Title: Felis catus HSPB1, Heat shock protein beta-1 [M3WWP2]

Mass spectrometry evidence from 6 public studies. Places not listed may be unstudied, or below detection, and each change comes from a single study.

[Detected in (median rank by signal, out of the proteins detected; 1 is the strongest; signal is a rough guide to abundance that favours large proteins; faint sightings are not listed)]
* skeletal muscle — #24 of 2100 (1 study)
* oocytes — #67 of 3200 (1 study)
* heart — #68 of 530 (1 study)
* adipose tissue — #84 of 350 (1 study)
* connective tissue — #340 of 1800 (1 study)
* renal medulla — #440 of 2400 (1 study)
* renal cortex — #460 of 2600 (1 study)
* blood serum — #400 of 1600 (1 study)
* brain — #450 of 1300 (1 study)